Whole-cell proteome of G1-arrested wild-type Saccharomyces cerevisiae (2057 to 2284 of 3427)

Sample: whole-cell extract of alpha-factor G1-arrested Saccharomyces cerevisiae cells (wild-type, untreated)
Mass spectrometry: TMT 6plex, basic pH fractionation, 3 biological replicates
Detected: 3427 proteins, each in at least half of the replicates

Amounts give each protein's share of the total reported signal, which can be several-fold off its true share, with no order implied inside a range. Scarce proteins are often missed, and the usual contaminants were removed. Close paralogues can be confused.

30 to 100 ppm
symbol,accession
ABD1,P32783
ADE8,P04161
AFG1,P32317
AGE2,P40529
AIM29,P36154
ALT2,P52892
ANP1,P32629
APT2,P36973
ARL1,P38116
ATG1,P53104
ATG21,Q02887
AVO1,Q08236
AVT4,P50944
AXL2,P38928
BIG1,P38813
BOL1,Q3E793
BUD16,P39988
BUD2,P33314
CAB4,P53332
CAR2,P07991
CAT5,P41735
CBF1,P17106
CCA1,P21269
CDC8,P00572
CIT3,P43635
CMC2,Q3E7A4
COG6,P53959
COQ9,Q05779
CPR7,P47103
CRZ1,P53968
CTI6,Q08923
CTK3,P46963
CTP1,P38152
CTT1,P06115
CUP1-2,P0CX81
CUZ1,P53899
DCR2,Q05924
DET1,Q99288
DGA1,Q08650
DGK1,Q12382
DIA4,P38705
DML1,Q03652
DOT6,P40059
DPB4,Q04603
DPH5,P32469
DPH6,Q12429
DSD1,P53095
DUG3,P53871
EAF3,Q12432
EFM4,P40516
ENT1,Q12518
ERG28,P40030
ERJ5,P43613
FAP1,P53971
FCP1,Q03254
FMP27,Q06179
FUS3,P16892
GCG1,P32656
GDB1,Q06625
GDH3,P39708
GEA1,P47102
GIM3,P53900
GLC8,P41818
GLO4,Q12320
GSH2,Q08220
GTT1,P40582
GYP5,Q12344
HBT1,Q07653
HCA4,P20448
HEM12,P32347
HLJ1,P48353
HYM1,P32464
IES5,P40060
IES6,P32617
IGO1,P53897
IGO2,Q9P305
IKI1,P38874
IMA4,P0CW41
IMO32,P53219
IMP3,P32899
ISA2,Q12425
ISW2,Q08773
JIP5,Q06214
KEX2,P13134
KRE5,P22023
LAM6,Q08001
LCB1,P25045
LCB2,P40970
MCM5,P29496
MDH2,P22133
MED8,P38304
MET7,Q08645
MET8,P15807
MGA2,P40578
MGR1,P25573
MNS1,P32906
MON2,P48563
MPE1,P35728
MPP6,P53725
MRN1,Q08925
MRP7,P12687
MRPL28,P36527
MRPL33,P20084
MRPL38,P35996
MRPS18,P42847
MSD1,P15179
MSN2,P33748
MVB12,P42939
MVP1,P40959
NAR1,P23503
NAS6,P50086
NCA2,Q12374
NCS2,P53923
NMD3,P38861
NMT1,P14743
NOP15,P53927
NPC2,Q12408
NRP1,P32770
NSG2,P53898
OCT1,P35999
OPI1,P21957
OSH3,P38713
OTU2,P38747
PAN2,P53010
PAP1,P29468
PBA1,Q05778
PDR17,P53844
PFY1,P07274
PHO85,P17157
PMD1,P32634
PML1,Q07930
PNO1,Q99216
PNP1,Q05788
POA1,P38218
POL1,P13382
POL3,P15436
POL32,P47110
PRP22,P24384
PSK1,P31374
PTH2,P34222
RAD3,P06839
RCK2,P38623
RCM1,P53972
RCR2,Q03446
RFC4,P40339
RIB2,Q12362
RIB4,P50861
RIC1,P40395
RIM20,Q12033
RIO1,Q12196
RPB5,P20434
RPC31,P17890
RPL21B,Q12672
RPN13,O13563
RRP17,Q04031
RSR1,P13856
RTT106,P40161
SAN1,P22470
SCO2,P38072
SCP1,Q08873
SDS23,P53172
SDS24,P38314
SEC2,P17065
SEC20,P28791
SKG6,P32900
SKO1,Q02100
SKT5,P34226
SLM4,P38247
SLN1,P39928
SLS1,P42900
SNG1,P46950
SNT1,P25357
SNU114,P36048
SOF1,P33750
SOL2,P37262
SPB4,P25808
SPT15,P13393
SRB2,P34162
SSM4,P40318
SSN2,P38931
STB1,P42845
STT4,P37297
SUA7,P29055
SWC5,P38326
TAF1,P46677
TAF7,Q05021
TED1,P40533
THI80,P35202
TMA64,Q04600
TMT1,P32643
TOR1,P35169
TOS7,Q08157
TRA1,P38811
TRI1,Q05024
TRM82,Q03774
TY1A-JR1,P0CX74
TY1A-JR2,P47099
UBC7,Q02159
UBP13,P38187
UMP1,P38293
URE2,P23202
URH1,Q04179
VAR1,P02381
VNX1,P42839
VPS28,Q02767
VPS53,P47061
VPS54,Q12071
VPS75,P53853
YAH1,Q12184
YBR287W,P38355
YCL076W,P25602
YDR239C,Q03780
YHL008C,P38750
YIR035C,P40579
YKR070W,P36151
YLR419W,Q06698
YMR102C,Q03177
YOR283W,Q12040
YPK9,Q12697
YPL067C,Q02754
YPP1,P46951
YSP2,Q06681
YTA7,P40340
YUH1,P35127
YVH1,Q02256
ZDS1,P50111
ZIM17,P42844
ZTA1,P38230